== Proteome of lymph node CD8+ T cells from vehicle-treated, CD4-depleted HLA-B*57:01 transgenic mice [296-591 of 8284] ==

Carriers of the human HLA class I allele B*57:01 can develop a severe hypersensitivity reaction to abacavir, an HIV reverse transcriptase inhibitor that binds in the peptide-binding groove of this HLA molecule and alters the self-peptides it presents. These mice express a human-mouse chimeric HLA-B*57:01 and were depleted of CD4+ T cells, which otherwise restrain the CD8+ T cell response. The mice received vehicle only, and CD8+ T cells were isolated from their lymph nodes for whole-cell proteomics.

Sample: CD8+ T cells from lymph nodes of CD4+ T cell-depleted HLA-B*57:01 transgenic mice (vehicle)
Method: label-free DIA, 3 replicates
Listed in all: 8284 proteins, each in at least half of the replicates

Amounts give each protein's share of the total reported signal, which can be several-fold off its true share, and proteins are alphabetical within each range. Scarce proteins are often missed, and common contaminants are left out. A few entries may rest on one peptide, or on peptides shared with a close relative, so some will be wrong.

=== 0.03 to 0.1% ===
Symbol,Name
Acadl,"Long-chain specific acyl-CoA dehydrogenase, mitochondrial"
Ak2,"Adenylate kinase 2, mitochondrial"
Anp32e,Acidic leucine-rich nuclear phosphoprotein 32 family member E
Apex1,DNA repair nuclease/redox regulator APEX1
Arl6ip5,PRA1 family protein 3
Arpc1b,Actin-related protein 2/3 complex subunit 1B
Atic,Bifunctional purine biosynthesis protein ATIC
Atp5f1d,"ATP synthase F(1) complex subunit delta, mitochondrial"
Atp5me,"ATP synthase F(0) complex subunit e, mitochondrial"
Atp5pf,"ATP synthase peripheral stalk subunit F6, mitochondrial"
Capza1,F-actin-capping protein subunit alpha-1
Cct2,T-complex protein 1 subunit beta
Cct6a,T-complex protein 1 subunit zeta
Cpsf2,Cleavage and polyadenylation specificity factor subunit 2
Cyrib,CYFIP-related Rac1 interactor B
Eif5a,Eukaryotic translation initiation factor 5A-1
Etfa,"Electron transfer flavoprotein subunit alpha, mitochondrial"
Etfb,Electron transfer flavoprotein subunit beta
Fus,RNA-binding protein FUS
Gnai3,Guanine nucleotide-binding protein G(i) subunit alpha-3
Gsr,"Glutathione reductase, mitochondrial"
H1-2,Histone H1.2
Hspa5,Endoplasmic reticulum chaperone BiP
Il16,Pro-interleukin-16
Ldhb,L-lactate dehydrogenase B chain
Magoh/Magohb,Protein mago nashi homolog
P4hb,Protein disulfide-isomerase
Pgam1,Phosphoglycerate mutase 1
Phgdh,D-3-phosphoglycerate dehydrogenase
Prkar1a,cAMP-dependent protein kinase type I-alpha regulatory subunit
Prpf19,Pre-mRNA-processing factor 19
Psmb4,Proteasome subunit beta type-4
Ptbp3,Polypyrimidine tract-binding protein 3
Rbbp7,Histone-binding protein RBBP7
Rpl21,Large ribosomal subunit protein eL21
Rpl30,Large ribosomal subunit protein eL30
Rps10,Small ribosomal subunit protein eS10
Rps21,Small ribosomal subunit protein eS21
Septin1,Septin-1
Septin7,Septin-7
Sf3b2,Splicing factor 3B subunit 2
Shmt2,"Serine hydroxymethyltransferase, mitochondrial"
Slc25a11,Mitochondrial 2-oxoglutarate/malate carrier protein
Snrpf,Small nuclear ribonucleoprotein F
Snrpg,Small nuclear ribonucleoprotein G
Sp110,Sp110 nuclear body protein
Tardbp,TAR DNA-binding protein 43
Tln1,Talin-1
Tra2b,Transformer-2 protein homolog beta
Trim28,Transcription intermediary factor 1-beta
Tubb4b,Tubulin beta-4B chain
Twf2,Twinfilin-2
Ube2i,SUMO-conjugating enzyme UBC9
Zyx,Zyxin

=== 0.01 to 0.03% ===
Gene name,Protein name
Acin1,Apoptotic chromatin condensation inducer in the nucleus
Actl6a,Actin-like protein 6A
Adk,Adenosine kinase
Alb,Albumin
Aldh9a1,4-trimethylaminobutyraldehyde dehydrogenase
Anxa11,Annexin A11
Ap1m1,AP-1 complex subunit mu-1
Arhgap1,Rho GTPase-activating protein 1
Arhgef1,Rho guanine nucleotide exchange factor 1
Arpc5l,Actin-related protein 2/3 complex subunit 5-like protein
Arpp19,cAMP-regulated phosphoprotein 19
Atp1a1,Sodium/potassium-transporting ATPase subunit alpha-1
Atp2a2,Sarcoplasmic/endoplasmic reticulum calcium ATPase 2
Atp5f1c,"ATP synthase F(1) complex subunit gamma, mitochondrial"
Atp5f1e,"ATP synthase F(1) complex subunit epsilon, mitochondrial"
Atp5mj,"ATP synthase F(0) complex subunit j, mitochondrial"
Atp5pb,"ATP synthase peripheral stalk subunit b, mitochondrial"
Atp5pd,"ATP synthase peripheral stalk subunit d, mitochondrial"
Bag5,BAG family molecular chaperone regulator 5
Bin2,Bridging integrator 2
Bub3,Mitotic checkpoint protein BUB3
Bzw1,eIF5-mimic protein 2
C1qbp,"Complement component 1 Q subcomponent-binding protein, mitochondrial"
Cacybp,Calcyclin-binding protein
Cand1,Cullin-associated NEDD8-dissociated protein 1
Capza2,F-actin-capping protein subunit alpha-2
Cbx1,Chromobox protein homolog 1
Cct5,T-complex protein 1 subunit epsilon
Cct7,T-complex protein 1 subunit eta
Cd3e,T-cell surface glycoprotein CD3 epsilon chain
Cd8a,T-cell surface glycoprotein CD8 alpha chain
Cdc42,Cell division control protein 42 homolog
Cdc5l,Cell division cycle 5-like protein
Cept1,Choline/ethanolaminephosphotransferase 1
Chd4,Chromodomain-helicase-DNA-binding protein 4
Cmas,N-acylneuraminate cytidylyltransferase
Cnbp,CCHC-type zinc finger nucleic acid binding protein
Csnk2b,Casein kinase II subunit beta
Ctsc,Dipeptidyl peptidase 1
Cyb5a,Cytochrome b5
Dars1,"Aspartate--tRNA ligase, cytoplasmic"
Dcps,m7GpppX diphosphatase
Ddost,Dolichyl-diphosphooligosaccharide--protein glycosyltransferase 48 kDa subunit
Dguok,"Deoxyguanosine kinase, mitochondrial"
Dhx15,ATP-dependent RNA helicase DHX15
Dhx9,ATP-dependent RNA helicase A
Dld,"Dihydrolipoyl dehydrogenase, mitochondrial"
Dlst,"Dihydrolipoyllysine-residue succinyltransferase component of 2-oxoglutarate dehydrogenase complex, mitochondrial"
Dnaja1,DnaJ homolog subfamily A member 1
Dnaja2,DnaJ homolog subfamily A member 2
Dnm2,Dynamin-2
Dock2,Dedicator of cytokinesis protein 2
Ebp,"3-beta-hydroxysteroid-Delta(8),Delta(7)-isomerase"
Eef1d,Elongation factor 1-delta
Eef1g,Elongation factor 1-gamma
Eftud2,116 kDa U5 small nuclear ribonucleoprotein component
Ehd3,EH domain-containing protein 3
Eif3a,Eukaryotic translation initiation factor 3 subunit A
Eif3b,Eukaryotic translation initiation factor 3 subunit B
Eif3e,Eukaryotic translation initiation factor 3 subunit E
Eif3g,Eukaryotic translation initiation factor 3 subunit G
Elmo1,Engulfment and cell motility protein 1
Eprs1,Bifunctional glutamate/proline--tRNA ligase
Erap1,Endoplasmic reticulum aminopeptidase 1
Erh,Enhancer of rudimentary homolog
Evl,Ena/VASP-like protein
Fh,"Fumarate hydratase, mitochondrial"
Fkbp3,Peptidyl-prolyl cis-trans isomerase FKBP3
Fmnl1,Formin-like protein 1
Fubp1,Far upstream element-binding protein 1
Ganab,Neutral alpha-glucosidase AB
Gatd3,"Glutamine amidotransferase-like class 1 domain-containing protein 3, mitochondrial"
Gdi2,Rab GDP dissociation inhibitor beta
Gfus,GDP-L-fucose synthase
Gm2a,Ganglioside GM2 activator
Gmfg,Glia maturation factor gamma
Gnb2,Guanine nucleotide-binding protein G(I)/G(S)/G(T) subunit beta-2
Gpi,Glucose-6-phosphate isomerase
Gstp1,Glutathione S-transferase P 1
Gtpbp4,GTP-binding protein 4
H2-Q7/H2-Q9,"H-2 class I histocompatibility antigen, Q7 alpha chain"
Hadh,"Hydroxyacyl-coenzyme A dehydrogenase, mitochondrial"
Hadha,"Trifunctional enzyme subunit alpha, mitochondrial"
Hadhb,"Trifunctional enzyme subunit beta, mitochondrial"
Hba,Hemoglobin subunit alpha
Hcfc1,Host cell factor 1
Hdgfl3,Hepatoma-derived growth factor-related protein 3
Hk1,Hexokinase-1
Hmgb1,High mobility group protein B1
Hnrnpa1,Heterogeneous nuclear ribonucleoprotein A1
Hnrnpul2,Heterogeneous nuclear ribonucleoprotein U-like protein 2
Hp1bp3,Heterochromatin protein 1-binding protein 3
Hpcal1,Hippocalcin-like protein 1
Hprt1,Hypoxanthine-guanine phosphoribosyltransferase
Hspa4,Heat shock 70 kDa protein 4
Idh3a,"Isocitrate dehydrogenase [NAD] subunit alpha, mitochondrial"
Ikzf1,DNA-binding protein Ikaros
Immt,MICOS complex subunit Mic60
Itch,E3 ubiquitin-protein ligase Itchy
Itgal,Integrin alpha-L
Itgb2,Integrin beta-2
Khdrbs1,"KH domain-containing, RNA-binding, signal transduction-associated protein 1"
Lck,Proto-oncogene tyrosine-protein kinase LCK
Lcp2,Lymphocyte cytosolic protein 2
Mapk1,Mitogen-activated protein kinase 1
Mapre1,Microtubule-associated protein RP/EB family member 1
Mbnl1,Muscleblind-like protein 1
Mcm5,DNA replication licensing factor MCM5
Me2,"NAD-dependent malic enzyme, mitochondrial"
Mndal,Myeloid cell nuclear differentiation antigen-like protein
Mpdu1,Mannose-P-dolichol utilization defect 1 protein
Mri1,Methylthioribose-1-phosphate isomerase
Mta2,Metastasis-associated protein MTA2
Mthfd1,"C-1-tetrahydrofolate synthase, cytoplasmic"
Mthfd1l,"Monofunctional C1-tetrahydrofolate synthase, mitochondrial"
Mybbp1a,Myb-binding protein 1A
Myg1,MYG1 exonuclease
Myo1g,Unconventional myosin-Ig
Nap1l4,Nucleosome assembly protein 1-like 4
Ndufa5,NADH dehydrogenase [ubiquinone] 1 alpha subcomplex subunit 5
Ndufb10,NADH dehydrogenase [ubiquinone] 1 beta subcomplex subunit 10
Ndufc2,NADH dehydrogenase [ubiquinone] 1 subunit C2
Ndufs3,"NADH dehydrogenase [ubiquinone] iron-sulfur protein 3, mitochondrial"
Nolc1,Nucleolar and coiled-body phosphoprotein 1
Nop58,Nucleolar protein 58
Npc2,NPC intracellular cholesterol transporter 2
Npm3,Nucleoplasmin-3
Nsfl1c,NSFL1 cofactor p47
Nudt21,Cleavage and polyadenylation specificity factor subunit 5
Nup210,Nuclear pore membrane glycoprotein 210
Ogdh,2-oxoglutarate dehydrogenase complex component E1
Opa1,"Dynamin-like GTPase OPA1, mitochondrial"
P01852,T-cell receptor beta-1 chain C region
Pa2g4,Proliferation-associated protein 2G4
Pabpc1,Polyadenylate-binding protein 1
Paics,Bifunctional phosphoribosylaminoimidazole carboxylase/phosphoribosylaminoimidazole succinocarboxamide synthetase
Pak2,Serine/threonine-protein kinase PAK 2
Park7,Parkinson disease protein 7 homolog
Pdcd4,Programmed cell death protein 4
Pdha1,"Pyruvate dehydrogenase E1 component subunit alpha, somatic form, mitochondrial"
Pdhb,"Pyruvate dehydrogenase E1 component subunit beta, mitochondrial"
Pdia4,Protein disulfide-isomerase A4
Pfkp,"ATP-dependent 6-phosphofructokinase, platelet type"
Pgd,"6-phosphogluconate dehydrogenase, decarboxylating"
Pgls,6-phosphogluconolactonase
Pgm2,Phosphopentomutase
Phb2,Prohibitin-2
Pnp,Purine nucleoside phosphorylase
Ppa1,Inorganic pyrophosphatase
Ppih,Peptidyl-prolyl cis-trans isomerase H
Ppp1ca,Serine/threonine-protein phosphatase PP1-alpha catalytic subunit
Prkcsh,Glucosidase 2 subunit beta
Prpf8,Pre-mRNA-processing-splicing factor 8
Prps1,Ribose-phosphate pyrophosphokinase 1
Prpsap1,Phosphoribosyl pyrophosphate synthase-associated protein 1
Psap,Prosaposin
Psma2,Proteasome subunit alpha type-2
Psma5,Proteasome subunit alpha type-5
Psma7,Proteasome subunit alpha type-7
Psmb2,Proteasome subunit beta type-2
Psmb3,Proteasome subunit beta type-3
Psmc1,26S proteasome regulatory subunit 4
Psmc4,26S proteasome regulatory subunit 6B
Puf60,Poly(U)-binding-splicing factor PUF60
Pycard,Apoptosis-associated speck-like protein containing a CARD
Rab1b,Ras-related protein Rab-1B
Rab7a,Ras-related protein Rab-7a
Raly,RNA-binding protein Raly
Rbbp4,Histone-binding protein RBBP4
Rbm3,RNA-binding protein 3
Rbm39,RNA-binding protein 39
Rbm8a,RNA-binding protein 8A
Rcc1,Regulator of chromosome condensation
Rgs10,Regulator of G-protein signaling 10
Rpl17,Large ribosomal subunit protein uL22
Rpl18a,Large ribosomal subunit protein eL20
Rpl28,Large ribosomal subunit protein eL28
Rpl32,Large ribosomal subunit protein eL32
Rplp2,Large ribosomal subunit protein P2
Rps6,Small ribosomal subunit protein eS6
Rsl1d1,Ribosomal L1 domain-containing protein 1
Rtcb,RNA-splicing ligase RtcB homolog
Ruvbl2,RuvB-like 2
S100a13,Protein S100-A13
S100a4,Protein S100-A4
Sae1,SUMO-activating enzyme subunit 1
Safb,Scaffold attachment factor B1
Sar1b,Small COPII coat GTPase SAR1B
Sars1,"Serine--tRNA ligase, cytoplasmic"
Sec11a,Signal peptidase complex catalytic subunit SEC11A
Sec61a1,Protein transport protein Sec61 subunit alpha isoform 1
Selenoh,Selenoprotein H
Septin6,Septin-6
Septin9,Septin-9
Sf3a3,Splicing factor 3A subunit 3
Sf3b1,Splicing factor 3B subunit 1
Sf3b3,Splicing factor 3B subunit 3
Sh3kbp1,SH3 domain-containing kinase-binding protein 1
Slc25a12,"Electrogenic aspartate/glutamate antiporter SLC25A12, mitochondrial"
Smyd5,Protein-lysine N-trimethyltransferase SMYD5
Snd1,Staphylococcal nuclease domain-containing protein 1
Snrnp200,U5 small nuclear ribonucleoprotein 200 kDa helicase
Snrnp40,U5 small nuclear ribonucleoprotein 40 kDa protein
Snrpa,U1 small nuclear ribonucleoprotein A
Snrpa1,U2 small nuclear ribonucleoprotein A'
Spn,Leukosialin
Sptbn1,"Spectrin beta chain, non-erythrocytic 1"
Srm,Spermidine synthase
Ssrp1,FACT complex subunit SSRP1
St13,Hsc70-interacting protein
Stk4,Serine/threonine-protein kinase 4
Suclg1,"Succinate--CoA ligase [ADP/GDP-forming] subunit alpha, mitochondrial"
Sun2,SUN domain-containing protein 2
Supt16h,FACT complex subunit SPT16
Tap1,Antigen peptide transporter 1
Tap2,Antigen peptide transporter 2
Tcea1,Transcription elongation factor A protein 1
Tcerg1,Transcription elongation regulator 1
Tgtp2/Tgtp1,T-cell-specific guanine nucleotide triphosphate-binding protein 2
Thoc6,THO complex subunit 6 homolog
Tmsb4x,Thymosin beta-4
Tnfaip8l1,Tumor necrosis factor alpha-induced protein 8-like protein 1
Top2b,DNA topoisomerase 2-beta
Trnt1,"CCA tRNA nucleotidyltransferase 1, mitochondrial"
Tsn,Translin
Tubb3,Tubulin beta-3 chain
Tufm,"Elongation factor Tu, mitochondrial"
Ube2l3,Ubiquitin-conjugating enzyme E2 L3
Ubl5,Ubiquitin-like protein 5
Ubtf,Nucleolar transcription factor 1
Uqcrb,Cytochrome b-c1 complex subunit 7
Uqcrq,Cytochrome b-c1 complex subunit 8
Vapa,Vesicle-associated membrane protein-associated protein A
Vars1,Valine--tRNA ligase
Vasp,Vasodilator-stimulated phosphoprotein
Vdac3,Non-selective voltage-gated ion channel VDAC3
Vma21,Vacuolar ATPase assembly integral membrane protein Vma21
Wipf1,WAS/WASL-interacting protein family member 1
Wsb2,WD repeat and SOCS box-containing protein 2
Xrn2,5'-3' exoribonuclease 2
Ywhae,14-3-3 protein epsilon
Znf207,BUB3-interacting and GLEBS motif-containing protein ZNF207